## Lyrm9 LYR motif-containing protein 9, Mus musculus

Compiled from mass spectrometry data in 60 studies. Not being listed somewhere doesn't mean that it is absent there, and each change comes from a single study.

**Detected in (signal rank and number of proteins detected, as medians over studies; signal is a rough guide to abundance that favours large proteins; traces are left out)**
  cerebellum	#1800 of 6600 (3 studies, 180 to 4900)
  right ventricle	#1900 of 4800 (4 studies, 1400 to 2600)
  heart	#1900 of 4600 (15 studies, middle half 1500 to 2200)
  Purkinje cells	#1600 of 2600 (1 study)
  round spermatids	#2300 of 5200 (1 study)
  hepatoma cells	#3000 of 8600 (1 study)
  cardiomyocytes	#2500 of 5800 (2 studies, 2000 to 3000)
  right atrium	#2500 of 5500 (2 studies, 1900 to 3100)
  left atrium	#2500 of 5300 (2 studies, 1800 to 3200)
  left ventricle	#2400 of 4900 (4 studies, 1600 to 3600)
  heart left ventricle	#2300 of 4200 (1 study)
  cortex	#2900 of 6700 (1 study)
  hippocampus	#3100 of 6700 (4 studies, 2600 to 5100)
  immortalized bone marrow-derived macrophages	#2500 of 4400 (1 study)
  heart infarct border zone	#2000 of 2900 (1 study)
  skeletal muscle	#2400 of 3700 (1 study)
  hematopoietic progenitor cells	#3500 of 6600 (1 study)
  glomerulus	#3800 of 7400 (2 studies, 3300 to 4300)
  hypothalamus	#4100 of 6700 (2 studies, 3900 to 4300)
  liver	#4100 of 6600 (5 studies, 830 to 5700)
  pancreas	#4400 of 7400 (2 studies, 4200 to 4700)
  brain	#4600 of 7900 (4 studies, 3900 to 5600)
  cortical neurons	#5100 of 7700 (2 studies, 4700 to 5500)
  testis	#5500 of 8400 (1 study)

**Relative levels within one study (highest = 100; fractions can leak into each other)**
  heart 100, brain 29, skeletal muscle 22, stomach 14, down to large intestine 8

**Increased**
  TLR9 ligand added vs none, in wild-type B cells stimulated with anti-IgM and anti-CD40 [splenic CD23+ B cells from mice, purified and stimulated in vitro]: 1.4× (n=4)
  TLR9 ligand added vs none, in Rock1 knockout B cells stimulated with anti-IgM and anti-CD40 [splenic CD23+ B cells from mice, purified and stimulated in vitro]: 1.3× (n=4)
  CD3/CD28 activation for 48 h vs non-stimulated, empty vector [primary CD4+ T cells from mice transduced with an empty vector]: 1.6× (n=4)
  Ssbp1 knockout vs control [ultrapure mitochondria isolated from hearts of 17-week-old mice]: 1.6× (n=5)
  Polrmt knockout vs control [Percoll-purified mitochondria from hearts of mice]: 2.1× (n=9)
  Tfam knockout vs control [Percoll-purified mitochondria from hearts of mice]: quantified only in Tfam KO (n=2)
  Mterf4 knockout vs control [Percoll-purified mitochondria from hearts of mice]: 1.8× (n=4)
  Lrpprc knockout vs control [Percoll-purified mitochondria from hearts of mice]: 1.7× (n=3)
  Barth syndrome model vs wild type, both given solvent [heart tissue of mice]: 6.1× (n=3)
  IMT vs vehicle, both on a chow diet [ultrapure mitochondria isolated from liver of adult male C57BL/6N mice on a chow diet]: 1.9× (n=3)
  PolgA mtDNA mutator vs wild type, both sedentary [striatum of 30-week-old male mice]: 1.3× (n=4)
  cold (5 °C) vs thermoneutral (30 °C), 3 weeks [subcutaneous white adipose tissue of male C57BL/6J mice]: 3× (n=5)

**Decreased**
  Compound 27 Elovl1 inhibitor (7 days) vs vehicle [membrane fraction of bone marrow cells from INR leukemic mice co-cultured with bone marrow endothelial cells]: 4.2× (n=3)
  transfected Kdo2-lipid A (1 ng/mL, 24 h) vs untreated [immortalized bone-marrow-derived macrophages from mice]: 2.6× (n=3)
  Pam3CSK4 priming then transfected Kdo2-lipid A vs untreated [immortalized bone-marrow-derived macrophages from mice]: 1.8× (n=3)
  postnatal day 10 vs day 5 [oocytes isolated from mouse ovaries]: 2.1× (n=6)
  cerulein-induced acute pancreatitis vs sham [pancreas of mice]: 1.8× (n=6)
  24 h 2D culture of primary hepatocytes vs whole liver [primary hepatocytes isolated from liver of adult male C57BL/6NTac mice and 2D-cultured vs liver of adult male C57BL/6NTac mice]: 2× (n=8)
  Pkp2 conditional knockout vs control [right ventricle of mice]: 1.5× (n=5)

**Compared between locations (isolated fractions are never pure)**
  cerebellum vs frontal cortex [Mus musculus]: 1.7× higher (n=8)